**Rattus norvegicus Snip1 (Smad nuclear interacting protein 1)**

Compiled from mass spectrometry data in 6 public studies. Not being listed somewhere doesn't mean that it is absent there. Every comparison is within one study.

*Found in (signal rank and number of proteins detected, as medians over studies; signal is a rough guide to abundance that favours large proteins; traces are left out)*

  INS-1 cells — rank 2600 of 5000 (1 study)
  INS-1E cells — rank 4400 of 10000 (1 study)
  bone marrow mesenchymal stromal cells — rank 4300 of 7300 (1 study)
  heart primordium — rank 4200 of 7200 (1 study)
  glomerulus — rank 4300 of 6200 (1 study)

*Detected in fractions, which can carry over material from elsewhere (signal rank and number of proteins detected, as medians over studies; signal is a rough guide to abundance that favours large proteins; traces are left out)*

  INS-1E cells, nucleus — rank 1500 of 9300 (1 study)

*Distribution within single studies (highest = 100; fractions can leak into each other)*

  fractions of INS-1E cells: nucleus 100, whole 13, membranes 10, cytoplasm 4

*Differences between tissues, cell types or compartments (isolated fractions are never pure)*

  cytoplasm vs total lysate, in Rattus norvegicus INS-1E cells: 4.7x lower (n=3)
  membrane fraction vs total lysate, in Rattus norvegicus INS-1E cells: 1.6x lower (n=3)
  nucleus vs total lysate, in Rattus norvegicus INS-1E cells: 6.8x higher (n=3)

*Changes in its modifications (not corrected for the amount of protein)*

  S93 phosphorylation (Q5M9G6): hyperosmotic stress vs untreated, in differentiated rat L6 myotubes: 2x lower (n=3)